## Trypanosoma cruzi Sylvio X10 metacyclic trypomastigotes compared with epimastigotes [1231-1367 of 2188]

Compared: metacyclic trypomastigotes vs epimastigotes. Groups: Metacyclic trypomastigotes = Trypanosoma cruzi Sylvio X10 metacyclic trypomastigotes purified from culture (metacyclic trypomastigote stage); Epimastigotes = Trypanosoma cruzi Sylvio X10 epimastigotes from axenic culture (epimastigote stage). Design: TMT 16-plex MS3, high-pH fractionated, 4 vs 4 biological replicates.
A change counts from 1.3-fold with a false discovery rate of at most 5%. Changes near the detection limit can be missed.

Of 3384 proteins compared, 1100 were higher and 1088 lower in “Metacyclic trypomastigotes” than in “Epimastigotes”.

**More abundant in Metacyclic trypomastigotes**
- ECC02_010276 ODAD1 central coiled coil region domain-containing protein [A0A7J6XRX3]	2×, 4/4 agree, q=0.002
- C4B63_40g18 oxoglutarate dehydrogenase (succinyl-transferring) [A0A2V2V6V8]	2×, 4/4 agree, q=4e-05
- TCDM_05015 Cytochrome c oxidase subunit IV [V5BF65]	2×, 4/4 agree, q=0.0001
- C3747_176g64 Putative ribonucleoprotein p18, mitochondrial [A0A2V2UUS7]	2×, 4/4 agree, q=0.0001
- C3747_83g58 Dynamin N-terminal domain-containing protein [A0A2V2WMY0]	2×, 4/4 agree, q=0.009
- MOQ_003329 Proteasome regulatory non-ATPase subunit 11 [K2NUZ6]	2×, 4/4 agree, q=5e-05
- TCDM_10216 EF-hand domain-containing family member C2 [V5D3X9]	2×, 4/4 agree, q=0.0003
- C3747_9g355 Leucine-rich repeat protein [A0A2V2XFK1]	2×, 4/4 agree, q=0.0004
- Q26973 Tubulin alpha chain	2×, 4/4 agree, q=0.0001
- C3747_4g735 Leucine-rich repeat protein (LRRP) [A0A2V2XL92]	2×, 4/4 agree, q=0.001
- ECC02_007114 RanBP2-type domain-containing protein [A0A7J6XZM4]	2×, 4/4 agree, q=0.05
- C4B63_28g99 Transmembrane protein [A0A2V2VBY0]	2×, 4/4 agree, q=0.007
- C4B63_32g50 Thioredoxin-like fold domain-containing protein [A0A2V2VCG8]	2×, 4/4 agree, q=0.0006
- Tc00.1047053409117.10 Dynein light chain [Q4CMJ0]	2×, 4/4 agree, q=0.0006
- TCDM_01199 Vacuolar protein sorting-associated protein [V5BV59]	2×, 4/4 agree, q=0.002
- TCDM_07814 GRAM domain-containing protein [V5D9R6]	2×, 4/4 agree, q=0.0003
- C4B63_42g193 Putative ama1 protein [A0A2V2VBE4]	1.9×, 4/4 agree, q=0.0003
- C4B63_18g1144c Succinate dehydrogenase cytochrome B subunit [A0A2V2VQU1]	1.9×, 4/4 agree, q=0.001
- C3747_62g185 Putative actin [A0A2V2WSF9]	1.9×, 4/4 agree, q=0.0003
- C3747_547g11 Phosphoinositide phospholipase C [A0A2V2UT55]	1.9×, 4/4 agree, q=0.002
- C4B63_12g306 Uncharacterized protein [A0A2V2VSK1]	1.9×, 4/4 agree, q=0.004
- C4B63_24g176 End-binding protein 1 [A0A2V2VEZ1]	1.9×, 4/4 agree, q=0.0002
- TCDM_04378 Uncharacterized protein [V5BR17]	1.9×, 4/4 agree, q=0.0005
- C4B63_63g81 Protein transport protein SEC23 [A0A2V2UYI0]	1.9×, 4/4 agree, q=0.0002
- KMP-11 Kinetoplastid membrane protein 11 [Q9U6Z1]	1.9×, 4/4 agree, q=0.001
- C4B63_2g4 ubiquitinyl hydrolase 1 [A0A2V2W0Y7]	1.9×, 4/4 agree, q=0.0004
- C4B63_19g275 Putative 2-oxoglutarate dehydrogenase subunit [A0A2V2VPK3]	1.9×, 4/4 agree, q=3e-05
- TCDM_01530 LRRK2 ARM repeat domain-containing protein [V5BPP6]	1.9×, 4/4 agree, q=0.0003
- Tc00.1047053511239.10 Uncharacterized protein [Q4DJ44]	1.9×, 4/4 agree, q=0.02
- C4B63_2g448 Putative Unc104-like kinesin [A0A2V2W351]	1.9×, 4/4 agree, q=0.003
- TCDM_01135 Intraflagellar transport protein 122 homolog [V5BQE7]	1.9×, 4/4 agree, q=0.0003
- TCDM_05764 protein-synthesizing GTPase [V5DEC0]	1.9×, 4/4 agree, q=0.001
- C4B63_69g318c Uncharacterized protein [A0A2V2UXP7]	1.9×, 4/4 agree, q=0.0003
- C4B63_87g5 Transmembrane 9 superfamily member [A0A2V2UUA4]	1.9×, 4/4 agree, q=0.007
- TCDM_08186 Leucine-rich repeat-containing protein 51 [V5B895]	1.9×, 4/4 agree, q=0.001
- TCDM_04691 Coiled-coil flagellar protein, move backward only 2 [V5DGR4]	1.9×, 4/4 agree, q=0.003
- C4B63_101g37 Microtubule-associated protein [A0A2V2UI91]	1.9×, 4/4 agree, q=0.0002
- Tc00.1047053506821.100 Nudix hydrolase domain-containing protein [Q4DNN5]	1.9×, 4/4 agree, q=0.0003
- Tc00.1047053510491.20 Dynein light chain, putative [Q4D1A9]	1.9×, 4/4 agree, q=0.004
- C4B63_18g308 sphinganine-1-phosphate aldolase [A0A2V2VJL5]	1.9×, 4/4 agree, q=0.004
- MOQ_008090 Epsilon tubulin, putative [K2NGT6]	1.9×, 4/4 agree, q=0.0001
- Tc00.1047053508879.120 Uncharacterized protein [Q4DXE4]	1.9×, 4/4 agree, q=0.04
- C3747_25g173 SBDS-like protein [A0A2V2X5N1]	1.9×, 4/4 agree, q=0.007
- TCDM_14168 Uncharacterized protein [V5BTM5]	1.9×, 4/4 agree, q=0.02
- MOQ_002315 Dynein heavy chain, putative [K2NDD4]	1.9×, 4/4 agree, q=0.008
- TCDM_10749 Retrotransposon hot spot (RHS) protein [V5ALR9]	1.9×, 4/4 agree, q=0.0007
- C4B63_2g305 Uncharacterized protein [A0A2V2W3H7]	1.9×, 4/4 agree, q=0.004
- C3747_40g300c Tim10-like domain-containing protein [A0A2V2V6J5]	1.9×, 4/4 agree, q=0.02
- C4B63_49g113 F-box and WD40 domain containing protein [A0A2V2V1X7]	1.9×, 4/4 agree, q=0.003
- C4B63_2g54 Pru domain-containing protein [A0A2V2W1Y2]	1.9×, 4/4 agree, q=0.003
- C3747_268g7 Putative rieske iron-sulfur protein, mitochondrial [A0A2V2VFL0]	1.9×, 4/4 agree, q=3e-05
- C4B63_40g29 Flagella associated protein [A0A2V2V6S9]	1.9×, 4/4 agree, q=0.0002
- C3747_121g64 Calpain-like cysteine peptidase [A0A2V2WH64]	1.9×, 4/4 agree, q=0.0005
- Tc00.1047053509683.70 Outer arm dynein-like, putative [Q4DLT7]	1.9×, 4/4 agree, q=0.0008
- C4B63_21g35 Putative Ras-related protein RabX1 [A0A2V2VMN3]	1.9×, 4/4 agree, q=0.001
- C3747_261g20 Uncharacterized protein [A0A2V2VLH6]	1.9×, 4/4 agree, q=0.0002
- C4B63_20g302 Putative Flagellar attachment zone protein 1 [A0A2V2VHR4]	1.9×, 4/4 agree, q=0.0001
- C4B63_19g80 Putative epsin [A0A2V2VIS1]	1.9×, 4/4 agree, q=0.002
- C4B63_4g324 Aconitate hydratase [A0A2V2W0E2]	1.9×, 4/4 agree, q=0.0002
- TCDM_05540 Cytoskeleton-associated protein CAP5.5 [V5DES7]	1.9×, 4/4 agree, q=9e-05
- C4B63_76g22 Putative cytoskeleton associated protein [A0A2V2UYF6]	1.9×, 4/4 agree, q=0.0007
- C4B63_7g59 PPM-type phosphatase domain-containing protein [A0A2V2VUZ9]	1.9×, 4/4 agree, q=0.0001
- C4B63_16g329 MYCBP-associated protein [A0A2V2VLN1]	1.9×, 4/4 agree, q=0.0008
- TCDM_14213 Dpy-30 motif containing protein [V5BYE7]	1.9×, 4/4 agree, q=0.003
- Tc00.1047053510655.40 Uncharacterized protein [Q4DFY6]	1.9×, 4/4 agree, q=0.0002
- ECC02_000697 Succinate dehydrogenase subunit [A0A7J6YI99]	1.9×, 4/4 agree, q=0.0008
- C4B63_4g354 Putative synaptotagmin [A0A2V2VYT6]	1.9×, 4/4 agree, q=0.006
- TCDM_05201 Dynein heavy chain [V5BNR1]	1.9×, 4/4 agree, q=0.0005

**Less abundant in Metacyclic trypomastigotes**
- C3747_32g174 UDP-GlcNAc:polypeptide N-acetylglucosaminyltransferase [A0A2V2X2G2]	1.8×, 4/4 agree, q=0.0006
- C4B63_9g490 Putative aquaporin-like protein [A0A2V2VSB1]	1.8×, 4/4 agree, q=0.002
- C3747_104g131 S-adenosylmethionine synthase [A0A2V2VKA1]	1.8×, 4/4 agree, q=0.0006
- C4B63_78g39 Putative RNA-editing complex protein [A0A2V2UZI5]	1.8×, 4/4 agree, q=0.0002
- C4B63_19g123 Putative RNA-binding protein [A0A2V2VLS9]	1.8×, 4/4 agree, q=0.002
- Tc00.1047053509065.90 DUF2817 domain-containing protein [Q4DHE8]	1.8×, 4/4 agree, q=0.002
- C4B63_113g34 Putative ABC transporter [A0A2V2UV20]	1.8×, 4/4 agree, q=0.0002
- TCDM_08240 Ribonucleoside-diphosphate reductase small chain [V5ASN2]	1.8×, 4/4 agree, q=0.001
- TCDM_04704 Aminotransferase class IV [V5B0F3]	1.8×, 4/4 agree, q=0.0003
- MOQ_008458 Paraflagellar rod component [K2MZJ8]	1.8×, 4/4 agree, q=0.0007
- TCDM_13936 Ribosomal protein L30 ferredoxin-like fold domain-containing protein [V5BIB2]	1.8×, 4/4 agree, q=0.002
- Tc00.1047053510769.90 60S ribosomal protein L32, putative [Q4DST7]	1.8×, 4/4 agree, q=0.01
- C4B63_57g88 rRNA 2'-O-methyltransferase fibrillarin [A0A2V2V0D8]	1.8×, 4/4 agree, q=0.002
- C4B63_8g2656c Putative 10 kDa heat shock protein [A0A2V2VTF0]	1.8×, 4/4 agree, q=0.003
- C4B63_148g25 Chaperonin HSP60, mitochondrial [A0A2V2VL56]	1.8×, 4/4 agree, q=0.0005
- C4B63_45g211 Putative acyl-CoA dehydrogenase, mitochondrial [A0A2V2V7N8]	1.8×, 4/4 agree, q=0.005
- C4B63_19g140 Putative elongation factor 2 [A0A2V2VIX8]	1.8×, 4/4 agree, q=0.0001
- C4B63_111g29 UBX domain-containing protein [A0A2V2URA8]	1.8×, 4/4 agree, q=0.0002
- Tc00.1047053506925.150 Protein phosphatase, putative [Q4E4N2]	1.8×, 4/4 agree, q=0.0001
- ECC02_007536 Uncharacterized protein [A0A7J6XYA0]	1.8×, 4/4 agree, q=0.002
- TCDM_04115 Serine/threonine-protein phosphatase [V5DIG8]	1.8×, 4/4 agree, q=0.002
- C3747_299g11 Putative guanine-nucleotide-exchange-factor [A0A2V2VAR5]	1.8×, 4/4 agree, q=0.0008
- C4B63_11g57 D-alanyl-glycyl endopeptidase-like protein [A0A2V2VQI5]	1.8×, 4/4 agree, q=0.0004
- MOQ_008400 G domain-containing protein [K2MZR0]	1.8×, 4/4 agree, q=0.02
- C4B63_128g44 Major vault protein [A0A2V2UTV0]	1.8×, 4/4 agree, q=4e-05
- Tc00.1047053506925.120 Eukaryotic translation initiation factor 5A [Q4E4N4]	1.8×, 4/4 agree, q=0.005
- MOQ_000029 Uncharacterized protein [K2NPG5]	1.8×, 4/4 agree, q=0.009
- TCDM_06077 Kinetoplast DNA-associated protein [V5BCP2]	1.8×, 4/4 agree, q=0.002
- TCDM_02683 T-complex protein 1 subunit alpha [V5B5Q0]	1.8×, 4/4 agree, q=0.0002
- TCDM_01468 pyridoxal kinase [V5BPL8]	1.8×, 4/4 agree, q=0.01
- C3747_34g67 Enkurin domain-containing protein [A0A2V2X2H0]	1.8×, 4/4 agree, q=0.002
- TCDM_00045 Transmembrane protein [V5DUI0]	1.8×, 4/4 agree, q=0.0001
- C4B63_17g103 Putative kinetoplast polyadenylation/uridylation factor 2 [A0A2V2VLF3]	1.8×, 4/4 agree, q=0.0006
- TCDM_03177 Aldehyde dehydrogenase [V5BU29]	1.8×, 4/4 agree, q=0.01
- C4B63_16g273 Putative cysteine proteinase [A0A2V2VLQ4]	1.8×, 4/4 agree, q=0.004
- C4B63_18g312 SET domain-containing protein [A0A2V2VQN5]	1.8×, 4/4 agree, q=0.01
- C3747_139g58 Putative malonyl-CoA decarboxylase, mitochondrial [A0A2V2W8M4]	1.8×, 4/4 agree, q=0.003
- C3747_9g412 Nuclear RNA export factor 1/2 [A0A2V2XGG7]	1.8×, 4/4 agree, q=0.0002
- TCDM_02024 SUI1 domain-containing protein [V5BN78]	1.8×, 4/4 agree, q=0.0003
- C4B63_2g799 tRNA wybutosine-synthesizing protein 4 [A0A2V2W4I2]	1.8×, 4/4 agree, q=0.003
- ECC02_000638 Transmembrane protein, conserved [A0A7J6YH86]	1.8×, 4/4 agree, q=0.004
- ppdk2 Pyruvate, phosphate dikinase [Q9GN79]	1.8×, 4/4 agree, q=0.0009
- C3747_14g65 Eukaryotic translation initiation factor 2 subunit alpha [A0A2V2XBN1]	1.8×, 4/4 agree, q=0.0003
- Tc00.1047053508461.174 Splicing factor 3B subunit 10 [Q4E4U3]	1.8×, 4/4 agree, q=0.006
- C4B63_147g59 Trafficking protein particle complex subunit [A0A2V2UR81]	1.8×, 4/4 agree, q=0.001
- MOQ_001404 Cullin 2, putative [K2PBA2]	1.8×, 4/4 agree, q=0.0001
- C4B63_2g383 Putative RNA editing complex protein MP46 [A0A2V2W232]	1.8×, 4/4 agree, q=0.0002
- C3747_742g32c Putative monothiol glutaredoxin [A0A2V2UQ63]	1.8×, 4/4 agree, q=0.007
- C3747_14g78 Mitochondrial RNA binding protein [A0A2V2XBE7]	1.8×, 4/4 agree, q=0.01
- C3747_104g112 Putative 60S ribosomal protein L9 [A0A2V2ULX3]	1.8×, 4/4 agree, q=0.0006
- C3747_2g257 Plastid-encoded RNA polymerase subunit alpha [A0A2V2XM69]	1.8×, 4/4 agree, q=0.002
- TCDM_05404 Uncharacterized protein [V5BND7]	1.8×, 4/4 agree, q=0.002
- TCDM_09531 Hydroxymethylglutaryl-coenzyme A synthase N-terminal domain-containing protein [V5B9Q1]	1.8×, 4/4 agree, q=0.0002
- C3747_299g10 DNA topoisomerase 2 [A0A2V2VAC7]	1.8×, 4/4 agree, q=0.001
- C4B63_41g81 DUF866 domain-containing protein [A0A2V2V674]	1.8×, 4/4 agree, q=0.004
- C4B63_18g204 3-hydroxy-3-methylglutaryl coenzyme A reductase [A0A2V2VND1]	1.8×, 4/4 agree, q=0.0008
- MOQ_004370 Polyadenylate-binding protein [K2N1D5]	1.8×, 4/4 agree, q=0.0003
- Tc00.1047053506457.10 Methionine aminopeptidase 2 [Q4DGA5]	1.8×, 4/4 agree, q=0.0001
- C4B63_9g335 Putative cysteine peptidase, Clan CA, family C51 [A0A2V2VUF5]	1.8×, 4/4 agree, q=0.002
- TCDM_06491 Fungal lipase-like domain-containing protein [V5AWH0]	1.8×, 4/4 agree, q=0.002
- C3747_10g335 Large ribosomal subunit protein mL46 [A0A2V2XGE3]	1.8×, 4/4 agree, q=0.0008
- TCDM_04685 La RNA binding protein [V5DH11]	1.8×, 4/4 agree, q=0.001
- Tc00.1047053510655.30 RNA helicase [Q4DFY7]	1.8×, 4/4 agree, q=0.0002
- TCDM_05870 Plus3 domain-containing protein [V5BHW6]	1.8×, 4/4 agree, q=0.005
- C4B63_7g98 non-specific serine/threonine protein kinase [A0A2V2VXU6]	1.8×, 4/4 agree, q=0.01
- C4B63_63g10 Elks delta-like protein [A0A2V2UYP4]	1.8×, 4/4 agree, q=0.002
- TCDM_01629 Peroxisomal targeting signal type 2 receptor [V5BPB2]	1.8×, 4/4 agree, q=0.02
- C3747_96g14 Uncharacterized protein [A0A2V2WGY3]	1.8×, 4/4 agree, q=0.03
- TCDM_09216 Protein kinase [V5B639]	1.8×, 4/4 agree, q=0.0005